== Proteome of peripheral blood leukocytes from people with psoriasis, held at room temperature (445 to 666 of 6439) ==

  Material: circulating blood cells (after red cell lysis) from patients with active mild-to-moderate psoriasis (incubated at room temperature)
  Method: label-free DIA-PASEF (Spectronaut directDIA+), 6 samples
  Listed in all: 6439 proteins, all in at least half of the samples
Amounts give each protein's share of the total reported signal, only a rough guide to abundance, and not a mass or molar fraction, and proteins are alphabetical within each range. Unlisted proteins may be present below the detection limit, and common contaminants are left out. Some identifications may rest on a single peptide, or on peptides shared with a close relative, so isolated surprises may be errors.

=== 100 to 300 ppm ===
  ACAA2 – 3-ketoacyl-CoA thiolase, mitochondrial [P42765]
  ACADM – Medium-chain specific acyl-CoA dehydrogenase, mitochondrial [P11310]
  ACIN1 – Apoptotic chromatin condensation inducer 1 [S4R3H4]
  ACO2 – Aconitate hydratase, mitochondrial [Q99798]
  ACSL1 – Long-chain-fatty-acid--CoA ligase 1 [P33121]
  ACTR1A – Alpha-centractin [P61163]
  ADD3 – Gamma-adducin [Q9UEY8]
  ADH5 – Alcohol dehydrogenase class-3 [P11766]
  AHNAK – Neuroblast differentiation-associated protein AHNAK [Q09666]
  AIF1 – Allograft inflammatory factor 1 [P55008]
  AKR7A2 – Aflatoxin B1 aldehyde reductase member 2 [O43488]
  ALDH3B1 – Aldehyde dehydrogenase family 3 member B1 [P43353]
  ALDH9A1 – 4-trimethylaminobutyraldehyde dehydrogenase [P49189]
  ALYREF – THO complex subunit 4 [Q86V81]
  AP2B1 – AP-2 complex subunit beta [P63010]
  ARCN1 – Coatomer subunit delta [P48444]
  ARHGAP4 – Rho GTPase-activating protein 4 [P98171]
  ARHGAP45 – Rho GTPase-activating protein 45 [Q92619]
  ARHGEF1 – Rho guanine nucleotide exchange factor 1 [A0A8V8TMH9]
  ARHGEF18 – Rho guanine nucleotide exchange factor 18 [Q6ZSZ5]
  ARRB2 – Beta-arrestin-2 [P32121]
  ATP2A3 – Sarcoplasmic/endoplasmic reticulum calcium ATPase 3 [Q93084]
  ATP5F1D – ATP synthase F(1) complex subunit delta, mitochondrial [P30049]
  ATP5MG – ATP synthase F(0) complex subunit g, mitochondrial [O75964]
  ATP5PD – ATP synthase peripheral stalk subunit d, mitochondrial [O75947]
  ATP6V1B1 – V-type proton ATPase subunit B, kidney isoform [P15313]
  ATP6V1G1 – V-type proton ATPase subunit G 1 [O75348]
  AZGP1 – Zinc-alpha-2-glycoprotein [P25311]
  BANF1 – Barrier-to-autointegration factor [O75531]
  BORCS5 – BLOC-1-related complex subunit 5 [Q969J3]
  C1orf198 – Uncharacterized protein C1orf198 [Q9H425]
  CA2 – Carbonic anhydrase 2 [P00918]
  CAB39 – Calcium-binding protein 39 [Q9Y376]
  CAND1 – Cullin-associated NEDD8-dissociated protein 1 [Q86VP6]
  CASP3 – Caspase-3 [P42574]
  CAST – Calpastatin [A0A6Q8PH20]
  CCT2 – T-complex protein 1 subunit beta [P78371]
  CCT5 – T-complex protein 1 subunit epsilon [P48643]
  CHMP4B – Charged multivesicular body protein 4b [Q9H444]
  CLTA – Clathrin light chain A [P09496]
  COL6A3 – Collagen alpha-3(VI) chain [P12111]
  COPB2 – Coatomer subunit beta' [P35606]
  CORO1C – Coronin-1C [Q9ULV4]
  COTL1 – Coactosin-like protein [Q14019]
  COX7C – Cytochrome c oxidase subunit 7C, mitochondrial [P15954]
  CR1 – Complement receptor type 1 [P17927]
  CYB561D2 – Transmembrane reductase CYB561D2 [O14569]
  DBNL – Drebrin-like protein [Q9UJU6]
  DDB1 – DNA damage-binding protein 1 [Q16531]
  DDX39B – Spliceosome RNA helicase DDX39B [Q13838]
  DDX5 – Probable ATP-dependent RNA helicase DDX5 [P17844]
  DECR1 – 2,4-dienoyl-CoA reductase [(3E)-enoyl-CoA-producing], mitochondrial [Q16698]
  DEK – Protein DEK [P35659]
  DHX9 – ATP-dependent RNA helicase A [Q08211]
  DNM2 – Dynamin-2 [P50570]
  DNMT1 – DNA (cytosine-5)-methyltransferase 1 [P26358]
  DOCK2 – Dedicator of cytokinesis protein 2 [Q92608]
  DOK3 – Docking protein 3 [Q7L591]
  DPP3 – Dipeptidyl peptidase 3 [Q9NY33]
  DPP7 – Dipeptidyl peptidase 2 [Q9UHL4]
  DPYSL2 – Dihydropyrimidinase-related protein 2 [Q16555]
  DYSF – Dysferlin [O75923]
  EEF1D – Elongation factor 1-delta [P29692]
  EIF3CL/EIF3C – Eukaryotic translation initiation factor 3 subunit C-like protein [B5ME19]
  EIF4A1 – Eukaryotic initiation factor 4A-I [P60842]
  ELOB – Elongin-B [Q15370]
  EPB41 – Protein 4.1 [P11171]
  EPHA10 – EPH receptor A10 [H0YER4]
  ERO1A – ERO1-like protein alpha [Q96HE7]
  ESYT1 – Extended synaptotagmin-1 [Q9BSJ8]
  ETFB – Electron transfer flavoprotein subunit beta [P38117]
  ETFDH – Electron transfer flavoprotein-ubiquinone oxidoreductase, mitochondrial [Q16134]
  FBP2 – Fructose-1,6-bisphosphatase isozyme 2 [O00757]
  FCAR – Immunoglobulin alpha Fc receptor [P24071]
  FCN1 – Ficolin-1 [O00602]
  FDPS – Farnesyl pyrophosphate synthase [P14324]
  FGR – Tyrosine-protein kinase Fgr [P09769]
  FKBP2 – Peptidyl-prolyl cis-trans isomerase FKBP2 [P26885]
  FLII – Protein flightless-1 homolog [Q13045]
  FLOT2 – Flotillin-2 [Q14254]
  FNBP1 – Formin binding protein 1 [A0A994J3U5]
  FUBP1 – Far upstream element-binding protein 1 [A0A994J3Q8]
  GALE – UDP-glucose 4-epimerase [Q14376]
  GBE1 – 1,4-alpha-glucan-branching enzyme [Q04446]
  GDI1 – Rab GDP dissociation inhibitor alpha [P31150]
  GET3 – ATPase GET3 [O43681]
  GGH – Gamma-glutamyl hydrolase [Q92820]
  GIMAP4 – GTPase IMAP family member 4 [Q9NUV9]
  GLUD1 – Glutamate dehydrogenase 1, mitochondrial [P00367]
  GNAI3 – Guanine nucleotide-binding protein G(i) subunit alpha-3 [P08754]
  GNAQ – Guanine nucleotide-binding protein G(q) subunit alpha [P50148]
  GNS – N-acetylglucosamine-6-sulfatase [P15586]
  GPX1 – Glutathione peroxidase 1 [P07203]
  GUSB – Beta-glucuronidase [P08236]
  HADHA – Trifunctional enzyme subunit alpha, mitochondrial [P40939]
  HADHB – Trifunctional enzyme subunit beta, mitochondrial [P55084]
  HCK – Tyrosine-protein kinase HCK [P08631]
  HEXB – Beta-hexosaminidase subunit beta [P07686]
  HK1 – Hexokinase-1 [P19367]
  HNRNPUL2 – Heterogeneous nuclear ribonucleoprotein U-like protein 2 [Q1KMD3]
  HSPA1L – Heat shock 70 kDa protein 1-like [P34931]
  HSPD1 – 60 kDa heat shock protein, mitochondrial [P10809]
  HVCN1 – Voltage-gated hydrogen channel 1 [Q96D96]
  IFI35 – Interferon-induced 35 kDa protein [P80217]
  IGKC – Immunoglobulin kappa constant [P01834]
  ILF2 – Interleukin enhancer-binding factor 2 [Q12905]
  IMPA1 – Inositol monophosphatase 1 [P29218]
  INPP5D – Phosphatidylinositol 3,4,5-trisphosphate 5-phosphatase 1 [Q92835]
  KCTD12 – BTB/POZ domain-containing protein KCTD12 [Q96CX2]
  KHSRP – Far upstream element-binding protein 2 [Q92945]
  LGALS3 – Galectin-3 [P17931]
  LIMS1 – LIM and senescent cell antigen-like-containing domain protein 1 [P48059]
  LRIF1 – Ligand-dependent nuclear receptor-interacting factor 1 [Q5T3J3]
  LRRFIP1 – Leucine-rich repeat flightless-interacting protein 1 [Q32MZ4]
  LSM3 – U6 snRNA-associated Sm-like protein LSm3 [P62310]
  LYN – Tyrosine-protein kinase Lyn [P07948]
  MAPK14 – Mitogen-activated protein kinase 14 [Q16539]
  ME2 – NAD-dependent malic enzyme, mitochondrial [P23368]
  MGAM – Maltase-glucoamylase [O43451]
  MGST2 – Microsomal glutathione S-transferase 2 [Q99735]
  MTHFD1 – C-1-tetrahydrofolate synthase, cytoplasmic [P11586]
  MTPN – Myotrophin [P58546]
  NCKAP1L – Nck-associated protein 1-like [P55160]
  NDUFA2 – NADH dehydrogenase [ubiquinone] 1 alpha subcomplex subunit 2 [O43678]
  NIT2 – Omega-amidase NIT2 [Q9NQR4]
  NPEPPS – Puromycin-sensitive aminopeptidase [P55786]
  NSF – Vesicle-fusing ATPase [P46459]
  OLA1 – Obg-like ATPase 1 [Q9NTK5]
  OLR1 – Oxidized low-density lipoprotein receptor 1 [P78380]
  ORM2 – Alpha-1-acid glycoprotein 2 [P19652]
  OTUB1 – Ubiquitin thioesterase OTUB1 [Q96FW1]
  PA2G4 – Proliferation-associated protein 2G4 [Q9UQ80]
  PABPC1 – Polyadenylate-binding protein 1 [P11940]
  PAK2 – Serine/threonine-protein kinase PAK 2 [Q13177]
  PAM16 – Coronin [A0A0A6YYL4]
  PARK7 – Parkinson disease protein 7 [Q99497]
  PDIA4 – Protein disulfide-isomerase A4 [P13667]
  PDLIM1 – PDZ and LIM domain protein 1 [O00151]
  PDXK – Pyridoxal kinase [O00764]
  PHB1 – Prohibitin 1 [P35232]
  PHB2 – Prohibitin-2 [Q99623]
  PLEC – Plectin [E9PMV1]
  PLIN3 – Perilipin-3 [O60664]
  PPP1CA – Serine/threonine-protein phosphatase PP1-alpha catalytic subunit [P62136]
  PPP1R12A – Protein phosphatase 1 regulatory subunit 12A [O14974]
  PPP2R1A – Protein phosphatase 2 scaffold subunit Aalpha [C9J9C1]
  PRG3 – Proteoglycan 3 [Q9Y2Y8]
  PRKCD – Protein kinase C delta type [Q05655]
  PRPS1 – Ribose-phosphate pyrophosphokinase 1 [P60891]
  PSMA3 – Proteasome subunit alpha type-3 [P25788]
  PSMB1 – Proteasome subunit beta type-1 [P20618]
  PSMC3 – 26S proteasome regulatory subunit 6A [P17980]
  PTGES3 – Prostaglandin E synthase 3 [Q15185]
  PTMA – Prothymosin alpha [P06454]
  PTPA – Serine/threonine-protein phosphatase 2A activator [Q15257]
  PTPRJ – Receptor-type tyrosine-protein phosphatase eta [Q12913]
  PTX3 – Pentraxin-related protein PTX3 [P26022]
  QPCT – Glutaminyl-peptide cyclotransferase [Q16769]
  QSOX1 – Sulfhydryl oxidase 1 [O00391]
  RAB18 – Ras-related protein Rab-18 [Q9NP72]
  RAB21 – Ras-related protein Rab-21 [Q9UL25]
  RAB32 – Ras-related protein Rab-32 [Q13637]
  RAB5B – Ras-related protein Rab-5B [P61020]
  RANBP1 – Ran-specific GTPase-activating protein [P43487]
  RBM8A – RNA-binding protein 8A [Q9Y5S9]
  RBMX – RNA-binding motif protein, X chromosome [P38159]
  RCC2 – Protein RCC2 [Q9P258]
  RNASET2 – Ribonuclease T2 [O00584]
  RPL10A – Large ribosomal subunit protein uL1 [P62906]
  RPL13 – Large ribosomal subunit protein eL13 [P26373]
  RPL22 – Large ribosomal subunit protein eL22 [P35268]
  RPL27A – Large ribosomal subunit protein uL15 [P46776]
  RPL4 – Large ribosomal subunit protein uL4 [P36578]
  RPL7A – Large ribosomal subunit protein eL8 [P62424]
  RPN1 – Dolichyl-diphosphooligosaccharide--protein glycosyltransferase subunit 1 [P04843]
  RPN2 – Dolichyl-diphosphooligosaccharide--protein glycosyltransferase subunit 2 [P04844]
  RPS14 – Small ribosomal subunit protein uS11 [P62263]
  RPS2 – Small ribosomal subunit protein uS5 [P15880]
  RPS21 – Small ribosomal subunit protein eS21 [P63220]
  RPS25 – Small ribosomal subunit protein eS25 [P62851]
  RSU1 – Ras suppressor protein 1 [Q15404]
  RTN3 – Reticulon-3 [O95197]
  S100A10 – Protein S100-A10 [P60903]
  SAMHD1 – Deoxynucleoside triphosphate triphosphohydrolase SAMHD1 [Q9Y3Z3]
  SARNP – SAP domain-containing ribonucleoprotein [P82979]
  SARS1 – Serine--tRNA ligase, cytoplasmic [P49591]
  SEPTIN11 – Septin-11 [Q9NVA2]
  SEPTIN3 – Neuronal-specific septin-3 [Q9UH03]
  SF3B2 – Splicing factor 3B subunit 2 [Q13435]
  SH3KBP1 – SH3 domain-containing kinase-binding protein 1 [Q96B97]
  SKAP2 – Src kinase-associated phosphoprotein 2 [O75563]
  SLC11A2 – Natural resistance-associated macrophage protein 2 [P49281]
  SND1 – Staphylococcal nuclease domain-containing protein 1 [Q7KZF4]
  SNRNP70 – U1 small nuclear ribonucleoprotein 70 kDa [P08621]
  SNRPA1 – U2 small nuclear ribonucleoprotein A' [P09661]
  SNRPD3 – Small nuclear ribonucleoprotein Sm D3 [P62318]
  SNU13 – NHP2-like protein 1 [P55769]
  SSB – Lupus La protein [P05455]
  STAT5B – Signal transducer and activator of transcription 5B [P51692]
  STK4 – Serine/threonine-protein kinase 4 [Q13043]
  STX7 – Syntaxin-7 [O15400]
  STXBP2 – Syntaxin-binding protein 2 [Q15833]
  SYK – Tyrosine-protein kinase SYK [P43405]
  TCP1 – T-complex protein 1 subunit alpha [P17987]
  TLE3 – Transducin-like enhancer protein 3 [Q04726]
  TMOD3 – Tropomodulin-3 [Q9NYL9]
  TPM1 – Tropomyosin 1 [B7Z596]
  TUBB4B – Tubulin beta-4B chain [P68371]
  TUFM – Elongation factor Tu, mitochondrial [P49411]
  TWF2 – Twinfilin-2 [Q6IBS0]
  U2AF2 – Splicing factor U2AF 65 kDa subunit [P26368]
  UBE2M – NEDD8-conjugating enzyme Ubc12 [P61081]
  UBE2V2 – Ubiquitin-conjugating enzyme E2 variant 2 [Q15819]
  USP14 – Ubiquitin carboxyl-terminal hydrolase 14 [P54578]
  USP5 – Ubiquitin carboxyl-terminal hydrolase 5 [P45974]
  VAMP8 – Vesicle-associated membrane protein 8 [Q9BV40]
  VAPB – Vesicle-associated membrane protein-associated protein B/C [O95292]
  VDAC1 – Non-selective voltage-gated ion channel VDAC1 [P21796]
  VDAC3 – Non-selective voltage-gated ion channel VDAC3 [Q9Y277]
  VPS4B – Vacuolar protein sorting-associated protein 4B [O75351]
  WARS1 – Tryptophan--tRNA ligase, cytoplasmic [P23381]
  WBP2 – WW domain-binding protein 2 [Q969T9]